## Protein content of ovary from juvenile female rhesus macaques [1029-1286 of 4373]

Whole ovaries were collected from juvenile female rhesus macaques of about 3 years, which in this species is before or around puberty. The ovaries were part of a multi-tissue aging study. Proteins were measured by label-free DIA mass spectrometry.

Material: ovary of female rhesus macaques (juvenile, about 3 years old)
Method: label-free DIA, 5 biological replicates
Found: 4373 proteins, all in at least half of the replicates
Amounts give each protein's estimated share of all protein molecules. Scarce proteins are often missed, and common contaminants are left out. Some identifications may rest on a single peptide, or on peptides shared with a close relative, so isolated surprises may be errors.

| gene or accession | protein name | amount (ppm) | detected in |
| --- | --- | --- | --- |
| CAT | Catalase | 82 | 5/5 |
| EGK_06964 | Probable ATP-dependent RNA helicase DDX6 | 82 | 5/5 |
| A0A1D5RCH0 |  | 82 | 5/5 |
| FH | Fumarate hydratase, mitochondrial | 81 | 5/5 |
| AP2B1 | AP complex subunit beta | 81 | 5/5 |
| EGK_09812 | Basigin | 81 | 5/5 |
| PFDN2 | Prefoldin subunit 2 | 81 | 5/5 |
| IDH3G | Isocitrate dehydrogenase [NAD] subunit, mitochondrial | 81 | 5/5 |
| A0A1D5QUH2 |  | 80 | 5/5 |
| HSPA12A | Heat shock 70 kDa protein 12A | 80 | 5/5 |
| ATP8 | ATP synthase complex subunit 8 | 80 | 5/5 |
| A0A1D5RJI4 |  | 80 | 5/5 |
| A0A1D5QN88 |  | 80 | 5/5 |
| ETFA | Electron transfer flavoprotein subunit alpha | 80 | 5/5 |
| MRPL37 | Large ribosomal subunit protein mL37 | 80 | 5/5 |
| ILK | Scaffold protein ILK | 79 | 5/5 |
| AARS1 | Alanine--tRNA ligase | 79 | 5/5 |
| ANP32B | Acidic leucine-rich nuclear phosphoprotein 32 family member | 79 | 5/5 |
| SSRP1 | FACT complex subunit SSRP1 | 79 | 5/5 |
| ATP6V1B2 | Vacuolar proton pump subunit B | 79 | 5/5 |
| SAFB | Scaffold attachment factor B | 79 | 5/5 |
| PFDN5 | Prefoldin subunit 5 | 79 | 5/5 |
| RHOC | Rho-related GTP-binding protein RhoC | 78 | 5/5 |
| ACADVL | Very long-chain specific acyl-CoA dehydrogenase, mitochondrial | 78 | 5/5 |
| I2CYY2 |  | 78 | 5/5 |
| RPL13 | 60S ribosomal protein L13 | 78 | 5/5 |
| CFH-L | Complement factor H-like protein | 78 | 5/5 |
| INPP5J | Phosphatidylinositol 4,5-bisphosphate 5-phosphatase A | 78 | 5/5 |
| PAFAH1B1 | Platelet-activating factor acetylhydrolase IB subunit alpha | 78 | 5/5 |
| L1CAM | Neural cell adhesion molecule L1 | 78 | 4/5 |
| SNX6 | Sorting nexin | 78 | 5/5 |
| CLIP2 | CAP-Gly domain containing linker protein 2 | 78 | 5/5 |
| ENSA | Alpha-endosulfine | 77 | 5/5 |
| TFAM | Transcription factor A, mitochondrial | 77 | 5/5 |
| HCFC1 | Host cell factor 1 | 77 | 5/5 |
| DTD1 | D-aminoacyl-tRNA deacylase | 77 | 5/5 |
| CLNS1A | Methylosome subunit pICln | 77 | 5/5 |
| A0A1D5QSQ7 |  | 77 | 5/5 |
| EGK_01394 | ASH1 like histone lysine methyltransferase | 76 | 5/5 |
| A0A1D5QG35 |  | 76 | 5/5 |
| DAG1 | Dystroglycan 1 | 76 | 5/5 |
| TPT1 | Translationally-controlled tumor protein | 76 | 5/5 |
| A0A1D5QD87 |  | 76 | 5/5 |
| HRSP12 | 2-iminobutanoate/2-iminopropanoate deaminase | 76 | 5/5 |
| RPL3 | 60S ribosomal protein L3 | 76 | 5/5 |
| GNAQ | Guanine nucleotide-binding protein subunit alpha | 76 | 5/5 |
| FASN | Fatty acid synthase | 76 | 5/5 |
| A0A1D5QIR6 |  | 76 | 5/5 |
| A0A1D5RJ46 |  | 76 | 5/5 |
| FKBP1A | peptidylprolyl isomerase | 76 | 5/5 |
| GTF2I | General transcription factor II-I | 76 | 5/5 |
| EGK_14800 | High mobility group protein HMG-I/HMG-Y | 76 | 5/5 |
| PREB | Prolactin regulatory element-binding protein | 76 | 5/5 |
| CPSF6 | Cleavage and polyadenylation specificity factor subunit 6 | 76 | 5/5 |
| USO1 | General vesicular transport factor p115 | 76 | 5/5 |
| F7HHF9 | 26S proteasome regulatory subunit 4 | 75 | 5/5 |
| A0A1D5QAY6 |  | 75 | 5/5 |
| PHGDH | D-3-phosphoglycerate dehydrogenase | 75 | 5/5 |
| THTPA | Thiamine-triphosphatase | 75 | 5/5 |
| PHYHD1 | Phytanoyl-CoA dioxygenase domain-containing protein 1 | 75 | 5/5 |
| PLCH1 | Phosphoinositide phospholipase C | 75 | 5/5 |
| A0A1D5QYN4 |  | 75 | 5/5 |
| RPL35 | Large ribosomal subunit protein uL29 | 75 | 5/5 |
| RAB10 | small monomeric GTPase | 74 | 5/5 |
| NDUFA2 | NADH dehydrogenase [ubiquinone] 1 alpha subcomplex subunit 2 | 74 | 5/5 |
| KRT7 | Keratin, type II cytoskeletal 7 | 74 | 5/5 |
| A0A1D5Q649 |  | 74 | 5/5 |
| A0A1D5Q3N7 |  | 74 | 5/5 |
| SUCLG2 | Succinate--CoA ligase [GDP-forming] subunit beta, mitochondrial | 74 | 5/5 |
| PPA2 | Inorganic pyrophosphatase | 74 | 5/5 |
| LSM6 | U6 snRNA-associated Sm-like protein LSm6 | 74 | 5/5 |
| PALLD | Myopalladin | 74 | 5/5 |
| ARPC5 | Actin-related protein 2/3 complex subunit 5 | 74 | 5/5 |
| CPQ | Carboxypeptidase Q | 74 | 5/5 |
| EGK_10515 | Tubulin-folding cofactor B | 73 | 5/5 |
| PDAP1 | PDGFA associated protein 1 | 73 | 5/5 |
| F7DLN7 |  | 73 | 5/5 |
| A0A1D5RKP9 |  | 73 | 5/5 |
| LRPPRC | Leucine-rich PPR motif-containing protein, mitochondrial | 73 | 5/5 |
| PFDN1 | Prefoldin subunit 1 | 73 | 5/5 |
| SLC25A4 | ADP/ATP translocase | 73 | 5/5 |
| A0A1D5QS02 |  | 73 | 5/5 |
| FUBP3 | Far upstream element-binding protein 3 | 73 | 5/5 |
| A0A1D5R907 |  | 73 | 5/5 |
| EGK_13264 | Carbonyl reductase (NADPH) | 73 | 5/5 |
| U2SURP | U2 snRNP-associated SURP motif-containing protein | 73 | 5/5 |
| CST3 | Cystatin-C | 73 | 5/5 |
| ITIH4 | Inter-alpha-trypsin inhibitor heavy chain 4 | 73 | 5/5 |
| F7FXA5 |  | 73 | 5/5 |
| ARMC6 | Armadillo repeat-containing protein 6 | 72 | 5/5 |
| SUPT16H | FACT complex subunit | 72 | 5/5 |
| EHD4 | EH domain containing 4 | 72 | 5/5 |
| SLC25A24 | Mitochondrial adenyl nucleotide antiporter SLC25A24 | 72 | 5/5 |
| A0A1D5QKT2 |  | 72 | 5/5 |
| RBBP9 | Serine hydrolase RBBP9 | 72 | 5/5 |
| MACROD1 | MACRO domain-containing protein 1 | 72 | 5/5 |
| A0A1D5R2M9 |  | 71 | 5/5 |
| F2 | Prothrombin | 71 | 5/5 |
| GMPR2 | GMP reductase | 71 | 5/5 |
| CTNNB1 | Catenin beta-1 | 71 | 5/5 |
| MTHFD1 | C-1-tetrahydrofolate synthase, cytoplasmic | 71 | 5/5 |
| CPSF7 | Cleavage and polyadenylation specificity factor subunit 7 | 71 | 5/5 |
| SDHB | Succinate dehydrogenase [ubiquinone] iron-sulfur subunit, mitochondrial | 71 | 5/5 |
| CMBL | Carboxymethylenebutenolidase homolog | 71 | 5/5 |
| A0A1D5QZN2 |  | 71 | 5/5 |
| IARS | Isoleucine--tRNA ligase, cytoplasmic | 71 | 5/5 |
| TXNDC17 | Thioredoxin domain-containing protein 17 | 71 | 5/5 |
| PURB | Purine rich element binding protein B | 71 | 5/5 |
| A0A1D5QUF4 |  | 70 | 5/5 |
| A0A1D5Q208 |  | 70 | 4/5 |
| FKBP3 | peptidylprolyl isomerase | 70 | 5/5 |
| SMC1A | Structural maintenance of chromosomes protein | 70 | 5/5 |
| EGK_11536 | ADP-ribosylation factor | 70 | 5/5 |
| PTGDS | Prostaglandin-H2 D-isomerase | 70 | 5/5 |
| PCBD1 | Pterin-4-alpha-carbinolamine dehydratase | 70 | 5/5 |
| A0A1D5RKZ4 |  | 70 | 5/5 |
| LGALS3BP | Galectin-3-binding protein | 69 | 5/5 |
| SRSF11 | Serine and arginine rich splicing factor 11 | 69 | 5/5 |
| F7GWY2 |  | 69 | 5/5 |
| EVI5 | Ecotropic viral integration site 5 | 69 | 4/5 |
| FARSB | Phenylalanine--tRNA ligase beta subunit | 69 | 5/5 |
| MAOA | Amine oxidase | 69 | 5/5 |
| A0A1D5Q2M3 |  | 69 | 5/5 |
| EGK_12054 | Coatomer subunit beta' | 69 | 5/5 |
| EGK_06745 | Malic enzyme | 69 | 5/5 |
| NDUFV1 | NADH dehydrogenase [ubiquinone] flavoprotein 1, mitochondrial | 69 | 5/5 |
| RRBP1 | Ribosome-binding protein 1 | 69 | 5/5 |
| EGK_04008 | CCHC-type domain-containing protein | 69 | 5/5 |
| RBM39 | RNA binding motif protein 39 | 69 | 5/5 |
| F6XY31 |  | 69 | 5/5 |
| FERMT2 | Fermitin family homolog 2 isoform 2 | 69 | 5/5 |
| NARS1 | Asparagine--tRNA ligase, cytoplasmic | 69 | 5/5 |
| GLRX | Glutaredoxin-1 | 69 | 5/5 |
| A0A1D5Q9F0 |  | 68 | 5/5 |
| SF3B4 | Splicing factor 3B subunit 4 | 68 | 5/5 |
| A0A1Z2TI00 | Immunglobulin light chain variable region | 68 | 5/5 |
| LXN | Latexin | 68 | 5/5 |
| A0A1D5Q8V1 |  | 68 | 5/5 |
| DDX3X | RNA helicase | 68 | 5/5 |
| GAMT | Guanidinoacetate N-methyltransferase | 68 | 5/5 |
| EIF3I | Eukaryotic translation initiation factor 3 subunit I | 68 | 5/5 |
| SMC3 | Structural maintenance of chromosomes protein | 68 | 5/5 |
| PFKM | ATP-dependent 6-phosphofructokinase | 68 | 5/5 |
| F7AUM4 |  | 67 | 4/5 |
| SEC31A | Protein transport protein Sec31A | 67 | 5/5 |
| STT3B | Dolichyl-diphosphooligosaccharide--protein glycosyltransferase subunit STT3B | 67 | 5/5 |
| F7C7H6 |  | 67 | 5/5 |
| A0A1D5QJU5 |  | 67 | 5/5 |
| CROCC | Ciliary rootlet coiled-coil, rootletin | 67 | 5/5 |
| NAT1 | arylamine N-acetyltransferase | 67 | 5/5 |
| A0A1D5R8H1 |  | 67 | 5/5 |
| DNAJB1 | DnaJ heat shock protein family (Hsp40) member B1 | 67 | 5/5 |
| A0A1D5RL54 |  | 67 | 5/5 |
| FUCA1 | Tissue alpha-L-fucosidase | 67 | 5/5 |
| AHSA1 | Activator of 90 kDa heat shock protein ATPase homolog 1 | 67 | 5/5 |
| CYC1 | Cytochrome c1, heme protein, mitochondrial | 67 | 5/5 |
| NUCB1 | Nucleobindin-1 | 67 | 5/5 |
| FIS1 | Claudin | 67 | 5/5 |
| IGF2BP2 | Insulin-like growth factor 2 mRNA-binding protein 2 | 66 | 5/5 |
| EGK_04486 | Growth factor receptor-bound protein 14 | 66 | 5/5 |
| A0A1D5QA53 |  | 66 | 5/5 |
| PPP3CA | Serine/threonine-protein phosphatase | 66 | 5/5 |
| ACOT13 | Acyl-coenzyme A thioesterase 13 | 66 | 5/5 |
| SEC22B | Vesicle-trafficking protein SEC22b | 66 | 5/5 |
| SCP2 | Sterol carrier protein 2 | 66 | 5/5 |
| A0A1D5QG32 |  | 66 | 5/5 |
| A0A1D5R4Q7 |  | 66 | 5/5 |
| SUGT1 | Protein SGT1 homolog | 66 | 5/5 |
| GMFB | Glia maturation factor | 66 | 5/5 |
| F6W8L6 |  | 66 | 5/5 |
| A0A1D5QLA4 |  | 66 | 5/5 |
| A0A1D5R6T2 |  | 66 | 5/5 |
| OSGEP | N(6)-L-threonylcarbamoyladenine synthase | 66 | 5/5 |
| EPM2AIP1 | EPM2A interacting protein 1 | 66 | 5/5 |
| FAM98B | Family with sequence similarity 98 member B | 65 | 5/5 |
| CPXM2 | Inactive carboxypeptidase-like protein X2 | 65 | 5/5 |
| HINT2 | Histidine triad nucleotide binding protein 2 | 65 | 5/5 |
| BZW2 | eIF5-mimic protein 1 | 65 | 5/5 |
| A0A1D5QJQ3 |  | 65 | 5/5 |
| IMPA1 | Inositol-1-monophosphatase | 65 | 5/5 |
| SRRM2 | Serine/arginine repetitive matrix 2 | 65 | 5/5 |
| SAMHD1 | Deoxynucleoside triphosphate triphosphohydrolase SAMHD1 | 65 | 5/5 |
| A0A1D5R5M1 |  | 65 | 5/5 |
| A0A1D5Q150 |  | 65 | 5/5 |
| RFC2 | Replication factor C subunit 2 | 65 | 5/5 |
| DHODH | Haptoglobin | 65 | 3/5 |
| CPS1 | Carbamoyl-phosphate synthase [ammonia], mitochondrial | 65 | 5/5 |
| DNAJA2 | DnaJ homolog subfamily A member 2 | 65 | 5/5 |
| EGK_03952 | Tropomyosin alpha-3 chain | 65 | 5/5 |
| EIF2S3 | protein-synthesizing GTPase | 65 | 5/5 |
| SUCLA2 | Succinate--CoA ligase [ADP-forming] subunit beta, mitochondrial | 64 | 5/5 |
| DNM2 | Dynamin-2 | 64 | 5/5 |
| MTDH | Metadherin | 64 | 5/5 |
| ACADSB | Short/branched chain specific acyl-CoA dehydrogenase, mitochondrial | 64 | 5/5 |
| PCYOX1 | Prenylcysteine oxidase 1 | 64 | 5/5 |
| A0A1D5QYW6 |  | 64 | 5/5 |
| SF3A1 | Splicing factor 3A subunit 1 | 64 | 5/5 |
| CYB5B | Cytochrome b5 type B | 64 | 5/5 |
| EGK_09508 | Tubulin beta chain | 64 | 5/5 |
| TPD52L2 | TPD52 like 2 | 64 | 5/5 |
| HDHD2 | Haloacid dehalogenase-like hydrolase domain-containing protein 2 | 64 | 5/5 |
| DLD | Dihydrolipoyl dehydrogenase | 64 | 5/5 |
| A0A1D5Q4F9 |  | 64 | 5/5 |
| F7FKQ9 |  | 64 | 5/5 |
| S100A4 | Protein S100 | 64 | 5/5 |
| GALM | Aldose 1-epimerase | 64 | 5/5 |
| DNM1L | Dynamin-1-like protein | 63 | 5/5 |
| NAPA | Alpha-soluble NSF attachment protein | 63 | 5/5 |
| F7H802 |  | 63 | 5/5 |
| ACTR2 | Actin-related protein 2 | 63 | 5/5 |
| D2HGDH | D-2-hydroxyglutarate dehydrogenase, mitochondrial | 63 | 5/5 |
| A0A1D5RDY2 |  | 63 | 5/5 |
| LGALS3 | Galectin | 62 | 5/5 |
| A0A1D5RA11 |  | 62 | 5/5 |
| FKBP9 | peptidylprolyl isomerase | 62 | 5/5 |
| SORBS2 | Sorbin and SH3 domain containing 2 | 62 | 5/5 |
| PPIL1 | Peptidyl-prolyl cis-trans isomerase | 62 | 5/5 |
| UBE2K | Ubiquitin-conjugating enzyme E2 K | 62 | 5/5 |
| LAP3 | Cytosol aminopeptidase | 62 | 5/5 |
| PDLIM4 | PDZ and LIM domain protein 4 | 62 | 5/5 |
| FARP1 | FERM, ARHGEF and pleckstrin domain-containing protein 1 | 62 | 5/5 |
| CLIC4 | Chloride intracellular channel protein | 62 | 5/5 |
| ALDH1B1 | aldehyde dehydrogenase (NAD(+)) | 62 | 5/5 |
| F6VSH3 |  | 62 | 5/5 |
| SERPINB1 | Leukocyte elastase inhibitor | 62 | 5/5 |
| SORD | Sorbitol dehydrogenase | 62 | 5/5 |
| MESD | LRP chaperone MESD | 62 | 5/5 |
| CDC37 | Hsp90 co-chaperone Cdc37 | 61 | 5/5 |
| PLP2 | Proteolipid protein 2 | 61 | 5/5 |
| F7D9J7 |  | 61 | 4/5 |
| CNN3 | Calponin | 61 | 5/5 |
| NPTN | Neuroplastin | 61 | 5/5 |
| AFM | Afamin | 61 | 5/5 |
| EGK_21185 | NAD(P) transhydrogenase, mitochondrial | 61 | 5/5 |
| NAGK | N-acetyl-D-glucosamine kinase | 61 | 5/5 |
| EGK_06591 | Alpha-aminoadipic semialdehyde dehydrogenase | 61 | 3/5 |
| F7HLH9 |  | 61 | 5/5 |
| F6VSW3 |  | 61 | 5/5 |
| KCNA3 | Potassium voltage-gated channel subfamily A member 3 | 61 | 5/5 |
| LOC106992427 | RNA-binding protein 14 | 60 | 5/5 |
| EGK_07308 | Protein SET | 60 | 5/5 |
| A0A1D5Q473 |  | 60 | 5/5 |
| TMT1A | Thiol methyltransferase 1A | 60 | 5/5 |
| RAB21 | Ras-related protein Rab-21 | 60 | 5/5 |
| ATP2B4 | Calcium-transporting ATPase | 60 | 5/5 |
| UBA3 | NEDD8-activating enzyme E1 catalytic subunit | 60 | 5/5 |
| CCDC178 | Coiled-coil domain containing 178 | 60 | 5/5 |
| BCLAF1 | BCL2 associated transcription factor 1 | 60 | 5/5 |
| F6S2N2 |  | 60 | 5/5 |
| BTK | Mitochondrial import inner membrane translocase subunit | 60 | 5/5 |
| SNRNP200 | U5 small nuclear ribonucleoprotein 200 kDa helicase | 60 | 5/5 |
| ATP2A2 | Calcium-transporting ATPase | 60 | 5/5 |
| PSMC4 | 26S proteasome regulatory subunit 6B | 59 | 5/5 |
| GNL1 | Guanine nucleotide-binding protein-like 1 | 59 | 5/5 |
| MAPK3 | Mitogen-activated protein kinase | 59 | 5/5 |
| C2 | Complement C2 | 59 | 5/5 |
| SLC25A10 | Mitochondrial dicarboxylate carrier | 59 | 5/5 |
| UPF1 | Regulator of nonsense transcripts 1 | 59 | 5/5 |